# grsp-2 (Glycine Rich Secreted Protein), Caenorhabditis elegans

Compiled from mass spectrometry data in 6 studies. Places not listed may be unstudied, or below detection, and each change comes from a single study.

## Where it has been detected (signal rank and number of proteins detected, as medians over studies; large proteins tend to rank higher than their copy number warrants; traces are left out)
  whole body | rank 2100 of 5100 (4 studies, 1600 to 2800)
  whole organism | rank 2300 of 4200 (2 studies, 1100 to 3500)

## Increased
  day 5 vs day 1 of adulthood, wild type — whole adult C. elegans worms — 2-fold (n=4)